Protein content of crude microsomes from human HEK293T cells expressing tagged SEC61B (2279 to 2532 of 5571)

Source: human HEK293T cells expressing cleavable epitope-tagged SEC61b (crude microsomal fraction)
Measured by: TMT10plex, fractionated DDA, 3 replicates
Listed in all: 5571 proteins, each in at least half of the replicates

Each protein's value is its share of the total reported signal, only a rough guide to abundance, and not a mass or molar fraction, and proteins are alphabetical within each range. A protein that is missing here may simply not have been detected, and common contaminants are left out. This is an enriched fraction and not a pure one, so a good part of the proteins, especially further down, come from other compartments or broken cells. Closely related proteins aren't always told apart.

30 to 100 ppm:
Gene	Protein id	Description
AASDHPPT	Q9NRN7	L-aminoadipate-semialdehyde dehydrogenase-phosphopantetheinyl transferase
ABCB8	Q9NUT2	Mitochondrial potassium channel ATP-binding subunit
ABHD3	Q8WU67	Phospholipase ABHD3
ACAD8	Q9UKU7	Isobutyryl-CoA dehydrogenase, mitochondrial
ACP1	P24666	Low molecular weight phosphotyrosine protein phosphatase
ACP2	P11117	Lysosomal acid phosphatase
ARFGAP2	Q8N6H7	ADP-ribosylation factor GTPase-activating protein 2
ARHGAP29	Q52LW3	Rho GTPase-activating protein 29
ARHGEF1	Q92888	Rho guanine nucleotide exchange factor 1
ARMC1	Q9NVT9	Armadillo repeat-containing protein 1
ARPC1B	O15143	Actin-related protein 2/3 complex subunit 1B
ATAD2B	Q9ULI0	ATPase family AAA domain-containing protein 2B
ATP5F1D	P30049	ATP synthase F(1) complex subunit delta, mitochondrial
ATRX	P46100	Transcriptional regulator ATRX
ATXN10	Q9UBB4	Ataxin-10
C11orf98	E9PRG8	Uncharacterized protein C11orf98
CACHD1	Q5VU97	VWFA and cache domain-containing protein 1
CAMSAP1	Q5T5Y3	Calmodulin-regulated spectrin-associated protein 1
CAP2	P40123	Adenylyl cyclase-associated protein 2
CBX3	Q13185	Chromobox protein homolog 3
CCDC22	O60826	Coiled-coil domain-containing protein 22
CD47	Q08722	Leukocyte surface antigen CD47
CDCA2	Q69YH5	Cell division cycle-associated protein 2
CDK11B	P21127	Cyclin-dependent kinase 11B
CENPC	Q03188	Centromere protein C
CENPV	Q7Z7K6	Centromere protein V
CEP164	Q9UPV0	Centrosomal protein of 164 kDa
CEP55	Q53EZ4	Centrosomal protein of 55 kDa
CFAP97	Q9P2B7	Cilia- and flagella-associated protein 97
CHMP4B	Q9H444	Charged multivesicular body protein 4b
CHMP6	Q96FZ7	Charged multivesicular body protein 6
CIAPIN1	Q6FI81	Anamorsin
CIT	O14578	Citron Rho-interacting kinase
CLASP1	Q7Z460	CLIP-associating protein 1
CLCN5	P51795	H(+)/Cl(-) exchange transporter 5
CLIP1	P30622	CAP-Gly domain-containing linker protein 1
CLK2	P49760	Dual specificity protein kinase CLK2
CNPY2	Q9Y2B0	Protein canopy homolog 2
COLGALT2	Q8IYK4	Procollagen galactosyltransferase 2
CPSF3	Q9UKF6	Cleavage and polyadenylation specificity factor subunit 3
CPT1A	P50416	Carnitine O-palmitoyltransferase 1, liver isoform
CSNK1A1	P48729	Casein kinase I isoform alpha
CTIF	O43310	CBP80/20-dependent translation initiation factor
CTNNA1	P35221	Catenin alpha-1
CTSL	P07711	Procathepsin L
CYCS	P99999	Cytochrome c
CYFIP2	Q96F07	Cytoplasmic FMR1-interacting protein 2
DCAF1	Q9Y4B6	DDB1- and CUL4-associated factor 1
DCTN4	Q9UJW0	Dynactin subunit 4
DDX52	Q9Y2R4	Probable ATP-dependent RNA helicase DDX52
DHRS7B	Q6IAN0	Dehydrogenase/reductase SDR family member 7B
DIAPH3	Q9NSV4	Protein diaphanous homolog 3
DLST	P36957	Dihydrolipoyllysine-residue succinyltransferase component of 2-oxoglutarate dehydrogenase complex, mitochondrial
DNAJB14	Q8TBM8	DnaJ homolog subfamily B member 14
DNAJB6	O75190	DnaJ homolog subfamily B member 6
DNAJC16	Q9Y2G8	DnaJ homolog subfamily C member 16
DNM1	Q05193	Dynamin-1
DOCK11	Q5JSL3	Dedicator of cytokinesis protein 11
DTYMK	P23919	Thymidylate kinase
EHD1	Q9H4M9	EH domain-containing protein 1
EIF3J	O75822	Eukaryotic translation initiation factor 3 subunit J
EPS15	P42566	Epidermal growth factor receptor substrate 15
ERBIN	Q96RT1	Erbin
ERMP1	Q7Z2K6	Endoplasmic reticulum metallopeptidase 1
ETFDH	Q16134	Electron transfer flavoprotein-ubiquinone oxidoreductase, mitochondrial
EXOSC4	Q9NPD3	Exosome complex component RRP41
FAM3C	Q92520	Protein FAM3C
FAT1	Q14517	Protocadherin Fat 1
FDFT1	P37268	Squalene synthase
FDX1	P10109	Adrenodoxin, mitochondrial
FOXRED2	Q8IWF2	FAD-dependent oxidoreductase domain-containing protein 2
FREM2	Q5SZK8	FRAS1-related extracellular matrix protein 2
FTH1	P02794	Ferritin heavy chain
GATAD2A	Q86YP4	Transcriptional repressor p66-alpha
GBA1	P04062	Lysosomal acid glucosylceramidase
GIGYF2	Q6Y7W6	GRB10-interacting GYF protein 2
GLMN	Q92990	Glomulin
GLOD4	Q9HC38	Glyoxalase domain-containing protein 4
GNPDA1	P46926	Glucosamine-6-phosphate deaminase 1
GPAA1	O43292	GPI-anchor transamidase component GPAA1
GPALPP1	Q8IXQ4	GPALPP motifs-containing protein 1
GPATCH1	Q9BRR8	G patch domain-containing protein 1
GPATCH8	Q9UKJ3	G patch domain-containing protein 8
GRB2	P62993	Growth factor receptor-bound protein 2
GRHPR	Q9UBQ7	Glyoxylate reductase/hydroxypyruvate reductase
GSN	P06396	Gelsolin
GUSB	P08236	Beta-glucuronidase
HDAC3	O15379	Histone deacetylase 3
HEATR3	Q7Z4Q2	HEAT repeat-containing protein 3
HEATR5B	Q9P2D3	HEAT repeat-containing protein 5B
HK2	P52789	Hexokinase-2
HPS6	Q86YV9	BLOC-2 complex member HPS6
HSPA14	Q0VDF9	Heat shock 70 kDa protein 14
HSPB1	P04792	Heat shock protein beta-1
IFNGR1	P15260	Interferon gamma receptor 1
IGF1R	P08069	Insulin-like growth factor 1 receptor
INTS4	Q96HW7	Integrator complex subunit 4
IQGAP3	Q86VI3	Ras GTPase-activating-like protein IQGAP3
ISG20L2	Q9H9L3	Interferon-stimulated 20 kDa exonuclease-like 2
ITCH	Q96J02	E3 ubiquitin-protein ligase Itchy homolog
KAT7	O95251	Histone acetyltransferase KAT7
KDM1A	O60341	Lysine-specific histone demethylase 1A
KIF15	Q9NS87	Kinesin-like protein KIF15
KIF21A	Q7Z4S6	Kinesin-like protein KIF21A
KIF3B	O15066	Kinesin-like protein KIF3B
KIFAP3	Q92845	Kinesin-associated protein 3
LAMA1	P25391	Laminin subunit alpha-1
LDAH	Q9H6V9	Lipid droplet-associated hydrolase
LEMD2	Q8NC56	LEM domain-containing protein 2
LEMD3	Q9Y2U8	Inner nuclear membrane protein Man1
LGMN	Q99538	Legumain
LONP2	Q86WA8	Lon protease homolog 2, peroxisomal
LPCAT2	Q7L5N7	Lysophosphatidylcholine acyltransferase 2
LRRC49	Q8IUZ0	Leucine-rich repeat-containing protein 49
MAN1A1	P33908	Mannosyl-oligosaccharide 1,2-alpha-mannosidase IA
MAN2B1	O00754	Lysosomal alpha-mannosidase
MAP2K1	Q02750	Dual specificity mitogen-activated protein kinase kinase 1
MARCKS	P29966	Myristoylated alanine-rich C-kinase substrate
MARK3	P27448	MAP/microtubule affinity-regulating kinase 3
MCCC2	Q9HCC0	Methylcrotonoyl-CoA carboxylase beta chain, mitochondrial
MCM8	Q9UJA3	DNA helicase MCM8
MDC1	Q14676	Mediator of DNA damage checkpoint protein 1
MED14	O60244	Mediator of RNA polymerase II transcription subunit 14
MGAT2	Q10469	Alpha-1,6-mannosyl-glycoprotein 2-beta-N-acetylglucosaminyltransferase
MIB1	Q86YT6	E3 ubiquitin-protein ligase MIB1
MMTAG2	Q9BU76	Multiple myeloma tumor-associated protein 2
MOSPD1	Q9UJG1	Motile sperm domain-containing protein 1
MRPL11	Q9Y3B7	Large ribosomal subunit protein uL11m
MRPL44	Q9H9J2	Large ribosomal subunit protein mL44
MSI1	O43347	RNA-binding protein Musashi homolog 1
MTCL3	Q5TF21	Microtubule cross-linking factor 3
MYO5C	Q9NQX4	Unconventional myosin-Vc
NAA16	Q6N069	N-alpha-acetyltransferase 16, NatA auxiliary subunit
NAMPT	P43490	Nicotinamide phosphoribosyltransferase
NANS	Q9NR45	N-acetylneuraminate-9-phosphate synthase
NDUFA4	O00483	Cytochrome c oxidase subunit NDUFA4
NDUFA6	P56556	NADH dehydrogenase [ubiquinone] 1 alpha subcomplex subunit 6
NDUFAF2	Q8N183	NADH dehydrogenase [ubiquinone] 1 alpha subcomplex assembly factor 2
NDUFAF4	Q9P032	NADH dehydrogenase [ubiquinone] 1 alpha subcomplex assembly factor 4
NDUFS7	O75251	NADH dehydrogenase [ubiquinone] iron-sulfur protein 7, mitochondrial
NISCH	Q9Y2I1	Nischarin
NOL8	Q76FK4	Nucleolar protein 8
NOTCH2	Q04721	Neurogenic locus notch homolog protein 2
NSD1	Q96L73	Histone-lysine N-methyltransferase, H3 lysine-36 specific
NSMCE1	Q8WV22	Non-structural maintenance of chromosomes element 1 homolog
NSUN5	Q96P11	28S rRNA (cytosine-C(5))-methyltransferase
NUDT12	Q9BQG2	NAD-capped RNA hydrolase NUDT12
NUDT5	Q9UKK9	ADP-sugar pyrophosphatase
OGA	O60502	Protein O-GlcNAcase
OPA1	O60313	Dynamin-like GTPase OPA1, mitochondrial
PAK4	O96013	Serine/threonine-protein kinase PAK 4
PAPSS1	O43252	Bifunctional 3'-phosphoadenosine 5'-phosphosulfate synthase 1
PCYT1A	P49585	Choline-phosphate cytidylyltransferase A
PDAP1	Q13442	28 kDa heat- and acid-stable phosphoprotein
PDCD7	Q8N8D1	Programmed cell death protein 7
PDE4DIP	Q5VU43	Myomegalin
PFKL	P17858	ATP-dependent 6-phosphofructokinase, liver type
PHC2	Q8IXK0	Polyhomeotic-like protein 2
PIN1	Q13526	Peptidyl-prolyl cis-trans isomerase NIMA-interacting 1
PKMYT1	Q99640	Membrane-associated tyrosine- and threonine-specific cdc2-inhibitory kinase
PKN1	Q16512	Serine/threonine-protein kinase N1
PKN2	Q16513	Serine/threonine-protein kinase N2
PKN3	Q6P5Z2	Serine/threonine-protein kinase N3
PNPT1	Q8TCS8	Polyribonucleotide nucleotidyltransferase 1, mitochondrial
PPP6C	O00743	Serine/threonine-protein phosphatase 6 catalytic subunit
PPWD1	Q96BP3	Peptidylprolyl isomerase domain and WD repeat-containing protein 1
PREB	Q9HCU5	Guanine nucleotide-exchange factor SEC12
PTDSS1	P48651	Phosphatidylserine synthase 1
RAB11FIP5	Q9BXF6	Rab11 family-interacting protein 5
RAB33B	Q9H082	Ras-related protein Rab-33B
RAB34	Q9BZG1	Ras-related protein Rab-34
RABEP1	Q15276	Rab GTPase-binding effector protein 1
RABGGTB	P53611	Geranylgeranyl transferase type-2 subunit beta
RADIL	Q96JH8	Ras-associating and dilute domain-containing protein
RANBP10	Q6VN20	Ran-binding protein 10
RAP1GDS1	P52306	Rap1 GTPase-GDP dissociation stimulator 1
RBM26	Q5T8P6	RNA-binding protein 26
RDH14	Q9HBH5	Retinol dehydrogenase 14
RECQL	P46063	ATP-dependent DNA helicase Q1
RFC5	P40937	Replication factor C subunit 5
RHEB	Q15382	GTP-binding protein Rheb
RINT1	Q6NUQ1	RAD50-interacting protein 1
RNF14	Q9UBS8	E3 ubiquitin-protein ligase RNF14
RNF2	Q99496	E3 ubiquitin-protein ligase RING2
RPS6KA1	Q15418	Ribosomal protein S6 kinase alpha-1
RRAGD	Q9NQL2	Ras-related GTP-binding protein D
SCAP	Q12770	Sterol regulatory element-binding protein cleavage-activating protein
SEC24C	P53992	Protein transport protein Sec24C
SH3BGRL	O75368	Adapter SH3BGRL
SKIC3	Q6PGP7	Superkiller complex protein 3
SLC16A10	Q8TF71	Monocarboxylate transporter 10
SLC25A11	Q02978	Mitochondrial 2-oxoglutarate/malate carrier protein
SLC33A1	O00400	Acetyl-coenzyme A transporter 1
SLC66A2	Q8N2U9	Solute carrier family 66 member 2
SMAD5	Q99717	Mothers against decapentaplegic homolog 5
SNAP29	O95721	Synaptosomal-associated protein 29
SNX3	O60493	Sorting nexin-3
SNX7	Q9UNH6	Sorting nexin-7
SORL1	Q92673	Sortilin-related receptor
SORT1	Q99523	Sortilin
SPATS2	Q86XZ4	Spermatogenesis-associated serine-rich protein 2
SQLE	Q14534	Squalene monooxygenase
STAG2	Q8N3U4	Cohesin subunit SA-2
STK10	O94804	Serine/threonine-protein kinase 10
STUB1	Q9UNE7	E3 ubiquitin-protein ligase CHIP
SUB1	P53999	Activated RNA polymerase II transcriptional coactivator p15
SUCLG1	P53597	Succinate--CoA ligase [ADP/GDP-forming] subunit alpha, mitochondrial
SUGT1	Q9Y2Z0	Protein SGT1 homolog
SUMO3	P55854	Small ubiquitin-related modifier 3
SYF2	O95926	Pre-mRNA-splicing factor SYF2
TAF9	Q16594	Transcription initiation factor TFIID subunit 9
TARS3	A2RTX5	Threonine--tRNA ligase 2, cytoplasmic
TASOR2	Q5VWN6	Protein TASOR 2
TBC1D31	Q96DN5	TBC1 domain family member 31
TDRKH	Q9Y2W6	Tudor and KH domain-containing protein
TENM3	Q9P273	Teneurin-3
TFAM	Q00059	Transcription factor A, mitochondrial
TJP2	Q9UDY2	Tight junction protein 2
TMED3	Q9Y3Q3	Transmembrane emp24 domain-containing protein 3
TMOD2	Q9NZR1	Tropomodulin-2
TOP1MT	Q969P6	DNA topoisomerase I, mitochondrial
TP53BP2	Q13625	Apoptosis-stimulating of p53 protein 2
TYSND1	Q2T9J0	Peroxisomal leader peptide-processing protease
UAP1	Q16222	UDP-N-acetylhexosamine pyrophosphorylase
UFSP2	Q9NUQ7	Ufm1-specific protease 2
UGGT2	Q9NYU1	UDP-glucose:glycoprotein glucosyltransferase 2
UGP2	Q16851	UTP--glucose-1-phosphate uridylyltransferase
UHRF2	Q96PU4	E3 ubiquitin-protein ligase UHRF2
UNC45A	Q9H3U1	Protein unc-45 homolog A
USP33	Q8TEY7	Ubiquitin carboxyl-terminal hydrolase 33
USP34	Q70CQ2	Ubiquitin carboxyl-terminal hydrolase 34
USP5	P45974	Ubiquitin carboxyl-terminal hydrolase 5
VANGL1	Q8TAA9	Vang-like protein 1
VPS13A	Q96RL7	Intermembrane lipid transfer protein VPS13A
VPS50	Q96JG6	Syndetin
VPS53	Q5VIR6	Vacuolar protein sorting-associated protein 53 homolog
WDHD1	O75717	WD repeat and HMG-box DNA-binding protein 1
WDR11	Q9BZH6	WD repeat-containing protein 11
WDR74	Q6RFH5	WD repeat-containing protein 74
WLS	Q5T9L3	Protein wntless homolog
WTAP	Q15007	Pre-mRNA-splicing regulator WTAP
WWP1	Q9H0M0	NEDD4-like E3 ubiquitin-protein ligase WWP1
XPO4	Q9C0E2	Exportin-4
YIF1A	O95070	Protein YIF1A
ZBTB24	O43167	Zinc finger and BTB domain-containing protein 24
ZBTB34	Q8NCN2	Zinc finger and BTB domain-containing protein 34
ZC3H8	Q8N5P1	Zinc finger CCCH domain-containing protein 8
ZC3HC1	Q86WB0	Zinc finger C3HC-type protein 1
ZCCHC3	Q9NUD5	Zinc finger CCHC domain-containing protein 3
ZMYM1	Q5SVZ6	Zinc finger MYM-type protein 1
ZNF207	O43670	BUB3-interacting and GLEBS motif-containing protein ZNF207
ZNF277	Q9NRM2	Zinc finger protein 277
ZNF286A	Q9HBT8	Zinc finger protein 286A
ZNF740	Q8NDX6	Zinc finger protein 740